# A0A5F9DI97 Alpha-2-macroglobulin, Oryctolagus cuniculus

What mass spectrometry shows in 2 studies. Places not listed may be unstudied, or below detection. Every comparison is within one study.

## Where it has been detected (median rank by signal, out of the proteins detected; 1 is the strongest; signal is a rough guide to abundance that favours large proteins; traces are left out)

- heart left ventricle [#2700 of 4300 (1 study)]

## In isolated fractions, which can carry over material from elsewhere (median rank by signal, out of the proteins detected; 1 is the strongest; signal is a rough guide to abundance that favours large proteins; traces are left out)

- blood serum, depleted of abundant proteins (Oryctolagus cuniculus with Schistosoma japonicum) [#74 of 280 (1 study)]
- blood serum, depleted of abundant proteins [#85 of 310 (1 study)]